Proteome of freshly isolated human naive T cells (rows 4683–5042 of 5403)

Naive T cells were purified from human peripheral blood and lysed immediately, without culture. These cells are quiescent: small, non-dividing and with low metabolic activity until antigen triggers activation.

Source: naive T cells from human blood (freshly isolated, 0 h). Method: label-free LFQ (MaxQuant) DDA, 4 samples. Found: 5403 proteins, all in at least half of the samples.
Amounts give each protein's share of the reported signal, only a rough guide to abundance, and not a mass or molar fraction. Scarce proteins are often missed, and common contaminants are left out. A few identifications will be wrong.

| Gene | Protein id | Protein name | Amount (ppm) |
| --- | --- | --- | --- |
| TPM2 | P07951 | Tropomyosin beta chain | 2.7 |
| KDM4B | O94953 | Lysine-specific demethylase 4B | 2.7 |
| RPAP1 | Q9BWH6 | RNA polymerase II-associated protein 1 | 2.7 |
| TATDN3 | Q17R31 | Deoxyribonuclease TATDN3 | 2.7 |
| RP9 | Q8TA86 | Retinitis pigmentosa 9 protein | 2.7 |
| HINT3 | Q9NQE9 | Adenosine 5'-monophosphoramidase HINT3 | 2.7 |
| SHKBP1 | Q8TBC3 | SH3KBP1-binding protein 1 | 2.7 |
| DCAF11 | Q8TEB1 | DDB1- and CUL4-associated factor 11 | 2.7 |
| SNX20 | Q7Z614 | Sorting nexin-20 | 2.7 |
| LRRFIP2 | Q9Y608 | Leucine-rich repeat flightless-interacting protein 2 | 2.7 |
| HSD17B7 | P56937 | 3-keto-steroid reductase/17-beta-hydroxysteroid dehydrogenase 7 | 2.7 |
| POLE4 | Q9NR33 | DNA polymerase epsilon subunit 4 | 2.7 |
| TRABD | Q9H4I3 | TraB domain-containing protein | 2.7 |
| DCP2 | Q8IU60 | m7GpppN-mRNA hydrolase | 2.6 |
| ZNFX1 | Q9P2E3 | NFX1-type zinc finger-containing protein 1 | 2.6 |
| PINX1 | Q96BK5 | PIN2/TERF1-interacting telomerase inhibitor 1 | 2.6 |
| HPS3 | Q969F9 | BLOC-2 complex member HPS3 | 2.6 |
| RALBP1 | Q15311 | RalA-binding protein 1 | 2.6 |
| BORCS8 | Q96FH0 | BLOC-1-related complex subunit 8 | 2.6 |
| NOL8 | Q76FK4 | Nucleolar protein 8 | 2.6 |
| SLC7A6OS | Q96CW6 | Probable RNA polymerase II nuclear localization protein SLC7A6OS | 2.6 |
| MPC2 | O95563 | Mitochondrial pyruvate carrier 2 | 2.6 |
| MED30 | Q96HR3 | Mediator of RNA polymerase II transcription subunit 30 | 2.6 |
| STN1 | Q9H668 | CST complex subunit STN1 | 2.6 |
| RIPK3 | Q9Y572 | Receptor-interacting serine/threonine-protein kinase 3 | 2.6 |
| IREB2 | P48200 | Iron-responsive element-binding protein 2 | 2.6 |
| MRNIP | Q6NTE8 | MRN complex-interacting protein | 2.6 |
| SIRT6 | Q8N6T7 | NAD-dependent protein deacylase sirtuin-6 | 2.6 |
| ZMYM4 | Q5VZL5 | Zinc finger MYM-type protein 4 | 2.6 |
| BOLA1 | Q9Y3E2 | BolA-like protein 1 | 2.6 |
| TMEM222 | Q9H0R3 | Transmembrane protein 222 | 2.6 |
| GRK5 | P34947 | G protein-coupled receptor kinase 5 | 2.6 |
| NSUN4 | Q96CB9 | 5-cytosine rRNA methyltransferase NSUN4 | 2.6 |
| METTL1 | Q9UBP6 | tRNA (guanine-N(7)-)-methyltransferase | 2.6 |
| PIGU | Q9H490 | GPI-anchor transamidase component PIGU | 2.6 |
| PIBF1 | Q8WXW3 | Progesterone-induced-blocking factor 1 | 2.6 |
| POP4 | O95707 | Ribonuclease P protein subunit p29 | 2.6 |
| INO80 | Q9ULG1 | Chromatin-remodeling ATPase INO80 | 2.6 |
| CIB1 | Q99828 | Calcium and integrin-binding protein 1 | 2.6 |
| D2HGDH | Q8N465 | D-2-hydroxyglutarate dehydrogenase, mitochondrial | 2.6 |
| BRAP | Q7Z569 | BRCA1-associated protein | 2.6 |
| TRIM32 | Q13049 | E3 ubiquitin-protein ligase TRIM32 | 2.6 |
| COMMD3 | Q9UBI1 | COMM domain-containing protein 3 | 2.6 |
| MRM3 | Q9HC36 | rRNA methyltransferase 3, mitochondrial | 2.6 |
| INPPL1 | O15357 | Phosphatidylinositol 3,4,5-trisphosphate 5-phosphatase 2 | 2.5 |
| IRGQ | Q8WZA9 | Immunity-related GTPase family Q protein | 2.5 |
| APOA5 | Q6Q788 | Apolipoprotein A-V | 2.5 |
| ABCD2 | Q9UBJ2 | ATP-binding cassette sub-family D member 2 | 2.5 |
| MAEA | Q7L5Y9 | E3 ubiquitin-protein transferase MAEA | 2.5 |
| C1orf50 | Q9BV19 | Uncharacterized protein C1orf50 | 2.5 |
| KIAA1191 | Q96A73 | Putative monooxygenase p33MONOX | 2.5 |
| RWDD4 | Q6NW29 | RWD domain-containing protein 4 | 2.5 |
| GPATCH11 | Q8N954 | G patch domain-containing protein 11 | 2.5 |
| PDLIM7 | Q9NR12 | PDZ and LIM domain protein 7 | 2.5 |
| KMT2B | Q9UMN6 | Histone-lysine N-methyltransferase 2B | 2.5 |
| DEAF1 | O75398 | Deformed epidermal autoregulatory factor 1 homolog | 2.5 |
| ZNF146 | Q15072 | Zinc finger protein OZF | 2.5 |
| CA1 | P00915 | Carbonic anhydrase 1 | 2.5 |
| CTSL | P07711 | Procathepsin L | 2.5 |
| CASP7 | P55210 | Caspase-7 | 2.5 |
| TAF9B | Q9HBM6 | Transcription initiation factor TFIID subunit 9B | 2.5 |
| YAF2 | Q8IY57 | YY1-associated factor 2 | 2.5 |
| ARRDC1 | Q8N5I2 | Arrestin domain-containing protein 1 | 2.5 |
| NOB1 | Q9ULX3 | RNA-binding protein NOB1 | 2.5 |
| BBC3 | Q9BXH1 | Bcl-2-binding component 3, isoforms 1/2 | 2.5 |
| TNRC6B | Q9UPQ9 | Trinucleotide repeat-containing gene 6B protein | 2.5 |
| UGDH | O60701 | UDP-glucose 6-dehydrogenase | 2.5 |
| NXT2 | Q9NPJ8 | NTF2-related export protein 2 | 2.5 |
| LRRC20 | Q8TCA0 | Leucine-rich repeat-containing protein 20 | 2.5 |
| MAPKAP1 | Q9BPZ7 | Target of rapamycin complex 2 subunit MAPKAP1 | 2.4 |
| LRPAP1 | P30533 | Alpha-2-macroglobulin receptor-associated protein | 2.4 |
| MED11 | Q9P086 | Mediator of RNA polymerase II transcription subunit 11 | 2.4 |
| NDUFAF7 | Q7L592 | Protein arginine methyltransferase NDUFAF7, mitochondrial | 2.4 |
| AP4M1 | H7BZV3 | AP-4 complex subunit mu-1 | 2.4 |
| GET4 | Q7L5D6 | Golgi to ER traffic protein 4 homolog | 2.4 |
| FIG4 | Q92562 | Polyphosphoinositide phosphatase | 2.4 |
| HM13 | Q8TCT9 | Signal peptide peptidase | 2.4 |
| FAM98C | Q17RN3 | Protein FAM98C | 2.4 |
| ATG13 | O75143 | Autophagy-related protein 13 | 2.4 |
| SHBG | P04278 | Sex hormone-binding globulin | 2.4 |
| ZCCHC10 | Q8TBK6 | Zinc finger CCHC domain-containing protein 10 | 2.4 |
| PIEZO1 | Q92508 | Piezo-type mechanosensitive ion channel component 1 | 2.4 |
| TOR2A | Q5JU69 | Torsin-2A | 2.4 |
| DHX57 | Q6P158 | Putative ATP-dependent RNA helicase DHX57 | 2.4 |
| TSPYL1 | Q9H0U9 | Testis-specific Y-encoded-like protein 1 | 2.4 |
| PACS2 | Q86VP3 | Phosphofurin acidic cluster sorting protein 2 | 2.4 |
| USE1 | Q9NZ43 | Vesicle transport protein USE1 | 2.4 |
| OSGEPL1 | Q9H4B0 | tRNA N6-adenosine threonylcarbamoyltransferase, mitochondrial | 2.4 |
| ZFPL1 | O95159 | Zinc finger protein-like 1 | 2.4 |
| RRP36 | Q96EU6 | Ribosomal RNA processing protein 36 homolog | 2.4 |
| PHACTR4 | Q8IZ21 | Phosphatase and actin regulator 4 | 2.4 |
| RICTOR | Q6R327 | Rapamycin-insensitive companion of mTOR | 2.4 |
| WRAP73 | Q9P2S5 | WD repeat-containing protein WRAP73 | 2.4 |
| MNT | Q99583 | Max-binding protein MNT | 2.4 |
| ACTR3B | Q9P1U1 | Actin-related protein 3B | 2.4 |
| CSNK1G2/CSNK1G3 | P78368 | Casein kinase I isoform gamma-2 | 2.4 |
| NUFIP2 | Q7Z417 | FMR1-interacting protein NUFIP2 | 2.3 |
| GTF2H4 | Q92759 | General transcription factor IIH subunit 4 | 2.3 |
| INTS15 | Q96N11 | Integrator complex subunit 15 | 2.3 |
| PC | P11498 | Pyruvate carboxylase, mitochondrial | 2.3 |
| MBLAC2 | Q68D91 | Acyl-coenzyme A thioesterase MBLAC2 | 2.3 |
| SFXN2 | Q96NB2 | Sideroflexin-2 | 2.3 |
| OBSCN | Q5VST9 | Obscurin | 2.3 |
| SHARPIN | Q9H0F6 | Sharpin | 2.3 |
| TRMT5 | Q32P41 | tRNA (guanine(37)-N(1))-methyltransferase | 2.3 |
| RRM2B | Q7LG56 | Ribonucleoside-diphosphate reductase subunit M2 B | 2.3 |
| EMC10 | Q5UCC4 | ER membrane protein complex subunit 10 | 2.3 |
| TADA2B | Q86TJ2 | Transcriptional adapter 2-beta | 2.3 |
| ZNF511 | Q8NB15 | Zinc finger protein 511 | 2.3 |
| ZC3H7B | Q9UGR2 | Zinc finger CCCH domain-containing protein 7B | 2.3 |
| MED10 | Q9BTT4 | Mediator of RNA polymerase II transcription subunit 10 | 2.3 |
| EXOG | Q9Y2C4 | Nuclease EXOG, mitochondrial | 2.3 |
| OSBPL2 | Q9H1P3 | Oxysterol-binding protein-related protein 2 | 2.3 |
| LIMD1 | Q9UGP4 | LIM domain-containing protein 1 | 2.3 |
| PRR12 | Q9ULL5 | Proline-rich protein 12 | 2.3 |
| ACTR6 | Q9GZN1 | Actin-related protein 6 | 2.3 |
| DERL2 | Q9GZP9 | Derlin-2 | 2.3 |
| ERCC1 | P07992 | DNA excision repair protein ERCC-1 | 2.3 |
| TRIM24 | O15164 | Transcription intermediary factor 1-alpha | 2.3 |
| HIRA | P54198 | Protein HIRA | 2.3 |
| MKLN1 | Q9UL63 | Muskelin | 2.3 |
| NEFL | P07196 | Neurofilament light polypeptide | 2.3 |
| TTC4 | O95801 | Tetratricopeptide repeat protein 4 | 2.3 |
| RFFL | Q8WZ73 | E3 ubiquitin-protein ligase rififylin | 2.3 |
| TERF1 | P54274 | Telomeric repeat-binding factor 1 | 2.3 |
| POGK | Q9P215 | Pogo transposable element with KRAB domain | 2.3 |
| CRELD2 | Q6UXH1 | Protein disulfide isomerase CRELD2 | 2.3 |
| CCR7 | P32248 | C-C chemokine receptor type 7 | 2.3 |
| SPP2 | Q13103 | Secreted phosphoprotein 24 | 2.2 |
| TRAPPC14 | Q8WVR3 | Trafficking protein particle complex subunit 14 | 2.2 |
| NCOA6 | Q14686 | Nuclear receptor coactivator 6 | 2.2 |
| LIN9 | Q5TKA1 | Protein lin-9 homolog | 2.2 |
| CPTP | Q5TA50 | Ceramide-1-phosphate transfer protein | 2.2 |
| FER1L4 | A9Z1Z3 | Fer-1-like protein 4 | 2.2 |
| MED28 | Q9H204 | Mediator of RNA polymerase II transcription subunit 28 | 2.2 |
| BSDC1 | Q9NW68 | BSD domain-containing protein 1 | 2.2 |
| BNIP2 | Q12982 | BCL2/adenovirus E1B 19 kDa protein-interacting protein 2 | 2.2 |
| NTHL1 | P78549 | Endonuclease III-like protein 1 | 2.2 |
| LRRC8D | Q7L1W4 | Volume-regulated anion channel subunit LRRC8D | 2.2 |
| PLS1 | Q14651 | Plastin-1 | 2.2 |
| GPATCH1 | Q9BRR8 | G patch domain-containing protein 1 | 2.2 |
| NCEH1 | Q6PIU2 | Neutral cholesterol ester hydrolase 1 | 2.2 |
| KIF21A | Q7Z4S6 | Kinesin-like protein KIF21A | 2.2 |
| MRGBP | Q9NV56 | MRG/MORF4L-binding protein | 2.2 |
| ANKRD12 | Q6UB98 | Ankyrin repeat domain-containing protein 12 | 2.2 |
| SSNA1 | O43805 | Microtubule nucleation factor SSNA1 | 2.2 |
| LAIR1 | Q6GTX8 | Leukocyte-associated immunoglobulin-like receptor 1 | 2.2 |
| MAD2L1BP | Q15013 | MAD2L1-binding protein | 2.2 |
| MRPL42 | Q9Y6G3 | Large ribosomal subunit protein mL42 | 2.2 |
| KLF16 | Q9BXK1 | Krueppel-like factor 16 | 2.2 |
| RAD17 | O75943 | Cell cycle checkpoint protein RAD17 | 2.2 |
| STX18 | Q9P2W9 | Syntaxin-18 | 2.2 |
| MRPS21 | P82921 | Small ribosomal subunit protein bS21m | 2.2 |
| ST6GAL1 | P15907 | Beta-galactoside alpha-2,6-sialyltransferase 1 | 2.2 |
| ERLIN2 | O94905 | Erlin-2 | 2.2 |
| PARP2 | Q9UGN5 | Poly [ADP-ribose] polymerase 2 | 2.2 |
| CDKN2C | P42773 | Cyclin-dependent kinase 4 inhibitor C | 2.2 |
| MRPL52 | Q86TS9 | Large ribosomal subunit protein mL52 | 2.2 |
| CLEC16A | Q2KHT3 | Protein CLEC16A | 2.2 |
| GATAD1 | Q8WUU5 | GATA zinc finger domain-containing protein 1 | 2.1 |
| KRTDAP | P60985 | Keratinocyte differentiation-associated protein | 2.1 |
| SNUPN | O95149 | Snurportin-1 | 2.1 |
| DHX58 | Q96C10 | ATP-dependent RNA helicase DHX58 | 2.1 |
| ZNF668 | Q96K58 | Zinc finger protein 668 | 2.1 |
| ZNF687 | Q8N1G0 | Zinc finger protein 687 | 2.1 |
| HCCS | P53701 | Holocytochrome c-type synthase | 2.1 |
| ZNF292 | O60281 | Zinc finger protein 292 | 2.1 |
| RCHY1 | Q96PM5 | RING finger and CHY zinc finger domain-containing protein 1 | 2.1 |
| ACP2 | P11117 | Lysosomal acid phosphatase | 2.1 |
| NAA35 | Q5VZE5 | N-alpha-acetyltransferase 35, NatC auxiliary subunit | 2.1 |
| GPR89A/GPR89B | B7ZAQ6 | Golgi pH regulator A | 2.1 |
| GCC1 | Q96CN9 | GRIP and coiled-coil domain-containing protein 1 | 2.1 |
| ZNF362 | Q5T0B9 | Zinc finger protein 362 | 2.1 |
| NCOA3 | Q9Y6Q9 | Nuclear receptor coactivator 3 | 2.1 |
| HSDL1 | Q3SXM5 | Inactive hydroxysteroid dehydrogenase-like protein 1 | 2.1 |
| RCCD1 | A6NED2 | RCC1 domain-containing protein 1 | 2.1 |
| WBP4 | O75554 | WW domain-binding protein 4 | 2.1 |
| CWC25 | Q9NXE8 | Pre-mRNA-splicing factor CWC25 homolog | 2.1 |
| MEAK7 | Q6P9B6 | MTOR-associated protein MEAK7 | 2.1 |
| CERS6 | Q6ZMG9 | Ceramide synthase 6 | 2.1 |
| CMC1 | Q7Z7K0 | COX assembly mitochondrial protein homolog | 2.1 |
| TAX1BP1 | Q86VP1 | Tax1-binding protein 1 | 2.1 |
| HMGXB4 | Q9UGU5 | HMG domain-containing protein 4 | 2.1 |
| FBXO21 | O94952 | F-box only protein 21 | 2.1 |
| SGF29 | Q96ES7 | SAGA-associated factor 29 | 2.1 |
| RASGRF2 | O14827 | Ras-specific guanine nucleotide-releasing factor 2 | 2.1 |
| DIP2B | Q9P265 | Disco-interacting protein 2 homolog B | 2.1 |
| ATP6V0D1 | P61421 | V-type proton ATPase subunit d 1 | 2.1 |
| TRIM5 | Q9C035 | Tripartite motif-containing protein 5 | 2.1 |
| TDRD3 | Q9H7E2 | Tudor domain-containing protein 3 | 2.1 |
| KMT2C | Q8NEZ4 | Histone-lysine N-methyltransferase 2C | 2.1 |
| STEEP1 | Q9H5V9 | STING ER exit protein | 2.1 |
| C3orf38 | Q5JPI3 | Uncharacterized protein C3orf38 | 2.1 |
| ATXN2 | Q99700 | Ataxin-2 | 2 |
| SLAMF6 | Q96DU3 | SLAM family member 6 | 2 |
| FBXO38 | Q6PIJ6 | F-box only protein 38 | 2 |
| ZFP36L2 | P47974 | mRNA decay activator protein ZFP36L2 | 2 |
| HSBP1 | O75506 | Heat shock factor-binding protein 1 | 2 |
| YME1L1 | Q96TA2 | ATP-dependent zinc metalloprotease YME1L1 | 2 |
| ERF | P50548 | ETS domain-containing transcription factor ERF | 2 |
| COMTD1 | Q86VU5 | Catechol O-methyltransferase domain-containing protein 1 | 2 |
| SLC25A46 | Q96AG3 | Mitochondrial outer membrane protein SLC25A46 | 2 |
| OASL | Q15646 | 2'-5'-oligoadenylate synthase-like protein | 2 |
| EMC3 | Q9P0I2 | ER membrane protein complex subunit 3 | 2 |
| TRAPPC13 | A5PLN9 | Trafficking protein particle complex subunit 13 | 2 |
| GGA2 | Q9UJY4 | ADP-ribosylation factor-binding protein GGA2 | 2 |
| GP5 | P40197 | Platelet glycoprotein V | 2 |
| TENT2 | Q6PIY7 | Poly(A) RNA polymerase GLD2 | 2 |
| ATF1 | P18846 | Cyclic AMP-dependent transcription factor ATF-1 | 2 |
| TDP2 | O95551 | Tyrosyl-DNA phosphodiesterase 2 | 2 |
| SPTLC2 | O15270 | Serine palmitoyltransferase 2 | 2 |
| SLC66A3 | Q8N755 | Solute carrier family 66 member 3 | 2 |
| UAP1L1 | Q3KQV9 | UDP-N-acetylhexosamine pyrophosphorylase-like protein 1 | 2 |
| PGS1 | Q32NB8 | CDP-diacylglycerol--glycerol-3-phosphate 3-phosphatidyltransferase, mitochondrial | 2 |
| SRSF8 | Q9BRL6 | Serine/arginine-rich splicing factor 8 | 2 |
| NARS | K7ENF0 |  | 2 |
| ARMCX3 | Q9UH62 | Armadillo repeat-containing X-linked protein 3 | 2 |
| PRDM10 | Q9NQV6 | PR domain zinc finger protein 10 | 2 |
| COX8A | P10176 | Cytochrome c oxidase subunit 8A, mitochondrial | 2 |
| INO80E | Q8NBZ0 | INO80 complex subunit E | 2 |
| UNC119 | Q13432 | Protein unc-119 homolog A | 2 |
| IGKV1-5 | P01602 | Immunoglobulin kappa variable 1-5 | 2 |
| ETNK1 | Q9HBU6 | Ethanolamine kinase 1 | 2 |
| WDR4 | P57081 | tRNA (guanine-N(7)-)-methyltransferase non-catalytic subunit WDR4 | 2 |
| FHIT | P49789 | Bis(5'-adenosyl)-triphosphatase | 2 |
| SNX4 | O95219 | Sorting nexin-4 | 2 |
| AACS | Q86V21 | Acetoacetyl-CoA synthetase | 2 |
| RELB | Q01201 | Transcription factor RelB | 2 |
| TXNL4B | Q9NX01 | Thioredoxin-like protein 4B | 2 |
| POP5 | Q969H6 | Ribonuclease P/MRP protein subunit POP5 | 2 |
| STAMBPL1 | Q96FJ0 | AMSH-like protease | 1.9 |
| ZFYVE1 | Q9HBF4 | Zinc finger FYVE domain-containing protein 1 | 1.9 |
| POLR3F | Q9H1D9 | DNA-directed RNA polymerase III subunit RPC6 | 1.9 |
| CCNL2 | Q96S94 | Cyclin-L2 | 1.9 |
| TAF12 | Q16514 | Transcription initiation factor TFIID subunit 12 | 1.9 |
| CIAO2A | Q9H5X1 | Cytosolic iron-sulfur assembly component 2A | 1.9 |
| FASTKD2 | Q9NYY8 | FAST kinase domain-containing protein 2, mitochondrial | 1.9 |
| ZFP62 | Q8NB50 | Zinc finger protein 62 homolog | 1.9 |
| ENOSF1 | Q7L5Y1 | Mitochondrial enolase superfamily member 1 | 1.9 |
| WDR45B | Q5MNZ6 | WD repeat domain phosphoinositide-interacting protein 3 | 1.9 |
| TRAF6 | Q9Y4K3 | TNF receptor-associated factor 6 | 1.9 |
| COA5 | Q86WW8 | Cytochrome c oxidase assembly factor 5 | 1.9 |
| ITGB6 | P18564 | Integrin beta-6 | 1.9 |
| TNKS1BP1 | Q9C0C2 | 182 kDa tankyrase-1-binding protein | 1.9 |
| LAMTOR4 | Q0VGL1 | Ragulator complex protein LAMTOR4 | 1.9 |
| UBAP1 | Q9NZ09 | Ubiquitin-associated protein 1 | 1.9 |
| FBXL12 | Q9NXK8 | F-box/LRR-repeat protein 12 | 1.9 |
| LRSAM1 | Q6UWE0 | E3 ubiquitin-protein ligase LRSAM1 | 1.9 |
| APOBEC3F | Q8IUX4 | DNA dC->dU-editing enzyme APOBEC-3F | 1.9 |
| GNAQ | P50148 | Guanine nucleotide-binding protein G(q) subunit alpha | 1.9 |
| SREK1IP1 | Q8N9Q2 | Protein SREK1IP1 | 1.9 |
| KIF3A | Q9Y496 | Kinesin-like protein KIF3A | 1.9 |
| GNAI1 | P63096 | Guanine nucleotide-binding protein G(i) subunit alpha-1 | 1.9 |
| BPNT2 | Q9NX62 | Golgi-resident adenosine 3',5'-bisphosphate 3'-phosphatase | 1.9 |
| BST2 | Q10589 | Bone marrow stromal antigen 2 | 1.9 |
| ACOX1 | Q15067 | Peroxisomal acyl-coenzyme A oxidase 1 | 1.8 |
| TAX1BP3 | O14907 | Tax1-binding protein 3 | 1.8 |
| ZBTB8OS | Q8IWT0 | Protein archease | 1.8 |
| FBXW11/BTRC | Q9UKB1 | F-box/WD repeat-containing protein 11 | 1.8 |
| ASCC1 | Q8N9N2 | Activating signal cointegrator 1 complex subunit 1 | 1.8 |
| CDKN2AIPNL | Q96HQ2 | CDKN2AIP N-terminal-like protein | 1.8 |
| TSEN15 | Q8WW01 | tRNA-splicing endonuclease subunit Sen15 | 1.8 |
| MTPAP | Q9NVV4 | Poly(A) RNA polymerase, mitochondrial | 1.8 |
| DNMT3A | Q9Y6K1 | DNA (cytosine-5)-methyltransferase 3A | 1.8 |
| GSTZ1 | O43708 | Maleylacetoacetate isomerase | 1.8 |
| MEF2D | Q14814 | Myocyte-specific enhancer factor 2D | 1.8 |
| NCALD | P61601 | Neurocalcin-delta | 1.8 |
| RFXANK | O14593 | DNA-binding protein RFXANK | 1.8 |
| DNAJC10 | Q8IXB1 | DnaJ homolog subfamily C member 10 | 1.8 |
| SSH3 | Q8TE77 | Protein phosphatase Slingshot homolog 3 | 1.8 |
| NAB2 | Q15742 | NGFI-A-binding protein 2 | 1.8 |
| TELO2 | Q9Y4R8 | Telomere length regulation protein TEL2 homolog | 1.8 |
| KIF13B | Q9NQT8 | Kinesin-like protein KIF13B | 1.8 |
| DPYSL4 | O14531 | Dihydropyrimidinase-related protein 4 | 1.8 |
| MGAT1 | P26572 | Alpha-1,3-mannosyl-glycoprotein 2-beta-N-acetylglucosaminyltransferase | 1.8 |
| DHRS11 | Q6UWP2 | Dehydrogenase/reductase SDR family member 11 | 1.8 |
| SMN1 | Q16637 | Survival motor neuron protein | 1.8 |
| LIN54 | Q6MZP7 | Protein lin-54 homolog | 1.8 |
| ZNF691 | Q5VV52 | Zinc finger protein 691 | 1.8 |
| MBL2 | P11226 | Mannose-binding protein C | 1.8 |
| WDR83 | Q9BRX9 | WD repeat domain-containing protein 83 | 1.8 |
| REPIN1 | Q9BWE0 | DNA-binding protein REPIN1 | 1.8 |
| RBSN | Q9H1K0 | Rabenosyn-5 | 1.8 |
| SELENOT | P62341 | Thioredoxin reductase-like selenoprotein T | 1.8 |
| FTSJ1 | Q9UET6 | tRNA (cytidine(32)/guanosine(34)-2'-O)-methyltransferase | 1.8 |
| CRTC1 | Q6UUV9 | CREB-regulated transcription coactivator 1 | 1.8 |
| TANGO6 | Q9C0B7 | Transport and Golgi organization protein 6 homolog | 1.8 |
| ZNRD2 | O60232 | Protein ZNRD2 | 1.8 |
| HIGD1A | Q9Y241 | HIG1 domain family member 1A, mitochondrial | 1.8 |
| CEPT1 | Q9Y6K0 | Choline/ethanolaminephosphotransferase 1 | 1.8 |
| FUCA1 | P04066 | Tissue alpha-L-fucosidase | 1.7 |
| ZFP36L1 | Q07352 | mRNA decay activator protein ZFP36L1 | 1.7 |
| OSBPL3 | Q9H4L5 | Oxysterol-binding protein-related protein 3 | 1.7 |
| ATP11B | Q9Y2G3 | Phospholipid-transporting ATPase IF | 1.7 |
| RASSF3 | Q86WH2 | Ras association domain-containing protein 3 | 1.7 |
| UBN1 | Q9NPG3 | Ubinuclein-1 | 1.7 |
| GALNS | P34059 | N-acetylgalactosamine-6-sulfatase | 1.7 |
| CASP9 | P55211 | Caspase-9 | 1.7 |
| RBKS | Q9H477 | Ribokinase | 1.7 |
| PPCDC | Q96CD2 | Phosphopantothenoylcysteine decarboxylase | 1.7 |
| APBA2 | Q99767 | Amyloid-beta A4 precursor protein-binding family A member 2 | 1.7 |
| NUBPL | Q8TB37 | Iron-sulfur cluster transfer protein NUBPL | 1.7 |
| RBMX2 | Q9Y388 | RNA-binding motif protein, X-linked 2 | 1.7 |
| USF2 | Q15853 | Upstream stimulatory factor 2 | 1.7 |
| SVIP | Q8NHG7 | Small VCP/p97-interacting protein | 1.7 |
| SLC39A7 | Q92504 | Zinc transporter SLC39A7 | 1.7 |
| MICU1 | Q9BPX6 | Calcium uptake protein 1, mitochondrial | 1.7 |
| SIKE1 | Q9BRV8 | Suppressor of IKBKE 1 | 1.7 |
| ZNF316 | A6NFI3 | Zinc finger protein 316 | 1.7 |
| SLC4A2 | P04920 | Anion exchange protein 2 | 1.7 |
| DUSP11 | O75319 | RNA/RNP complex-1-interacting phosphatase | 1.7 |
| BBX | Q8WY36 | HMG box transcription factor BBX | 1.7 |
| ENO3 | P13929 | Beta-enolase | 1.7 |
| HAUS3 | Q68CZ6 | HAUS augmin-like complex subunit 3 | 1.7 |
| LMAN2L | Q9H0V9 | VIP36-like protein | 1.7 |
| ETFRF1 | Q6IPR1 | Electron transfer flavoprotein regulatory factor 1 | 1.7 |
| COX15 | Q7KZN9 | Heme A synthase COX15 | 1.7 |
| SPG11 | Q96JI7 | Spatacsin | 1.7 |
| GEMIN2 | O14893 | Gem-associated protein 2 | 1.7 |
| KCNA3 | P22001 | Potassium voltage-gated channel subfamily A member 3 | 1.7 |
| CCDC82 | Q8N4S0 | Coiled-coil domain-containing protein 82 | 1.7 |
| TRAPPC6A | O75865 | Trafficking protein particle complex subunit 6A | 1.6 |
| TXNIP | Q9H3M7 | Thioredoxin-interacting protein | 1.6 |
| ABTB3 | A6QL63 | Ankyrin repeat- and BTB/POZ domain-containing protein 3 | 1.6 |
| POLD3 | Q15054 | DNA polymerase delta subunit 3 | 1.6 |
| ZNF865 | P0CJ78 | Zinc finger protein 865 | 1.6 |
| UXS1 | Q8NBZ7 | UDP-glucuronic acid decarboxylase 1 | 1.6 |
| RNASEL | Q05823 | 2-5A-dependent ribonuclease | 1.6 |
| HMGB3 | O15347 | High mobility group protein B3 | 1.6 |
| IDUA | P35475 | Alpha-L-iduronidase | 1.6 |
| UXT | Q9UBK9 | Protein UXT | 1.6 |
| PHAF1 | Q9BSU1 | Phagosome assembly factor 1 | 1.6 |
| NPC1 | O15118 | NPC intracellular cholesterol transporter 1 | 1.6 |
| BRI3BP | Q8WY22 | BRI3-binding protein | 1.6 |
| ALG1 | Q9BT22 | Chitobiosyldiphosphodolichol beta-mannosyltransferase | 1.6 |
| EPB41L3 | Q9Y2J2 | Band 4.1-like protein 3 | 1.6 |
| FBXL8 | Q96CD0 | F-box/LRR-repeat protein 8 | 1.6 |
| LRRK1 | Q38SD2 | Leucine-rich repeat serine/threonine-protein kinase 1 | 1.6 |
| ZNF526 | Q8TF50 | Zinc finger protein 526 | 1.6 |
| KHNYN | O15037 | Protein KHNYN | 1.6 |
| BCL2L11 | O43521 | Bcl-2-like protein 11 | 1.6 |
| MED8 | Q96G25 | Mediator of RNA polymerase II transcription subunit 8 | 1.6 |
| SIK3 | Q9Y2K2 | Serine/threonine-protein kinase SIK3 | 1.6 |
| TSR2 | Q969E8 | Pre-rRNA-processing protein TSR2 homolog | 1.6 |
| STK11IP | Q8N1F8 | Serine/threonine-protein kinase 11-interacting protein | 1.6 |
| TUT1 | Q9H6E5 | Speckle targeted PIP5K1A-regulated poly(A) polymerase | 1.6 |
| RAD54L2 | Q9Y4B4 | Helicase ARIP4 | 1.6 |
| CCDC51 | Q96ER9 | Mitochondrial potassium channel | 1.6 |
| ERCC6 | Q03468 | DNA excision repair protein ERCC-6 | 1.5 |
| TAF8 | Q7Z7C8 | Transcription initiation factor TFIID subunit 8 | 1.5 |
| TAF3 | Q5VWG9 | Transcription initiation factor TFIID subunit 3 | 1.5 |
| GABARAP/GABARAPL1 | O95166 | Gamma-aminobutyric acid receptor-associated protein | 1.5 |
| CIR1 | Q86X95 | Corepressor interacting with RBPJ 1 | 1.5 |
| STYX | Q8WUJ0 | Serine/threonine/tyrosine-interacting protein | 1.5 |
| PM20D2 | Q8IYS1 | Xaa-Arg dipeptidase | 1.5 |
| PHACTR2 | O75167 | Phosphatase and actin regulator 2 | 1.5 |
| GRN | P28799 | Progranulin | 1.5 |
| TLK2 | Q86UE8 | Serine/threonine-protein kinase tousled-like 2 | 1.5 |
| DAPP1 | Q9UN19 | Dual adapter for phosphotyrosine and 3-phosphotyrosine and 3-phosphoinositide | 1.5 |
| SUPT7L | O94864 | STAGA complex 65 subunit gamma | 1.5 |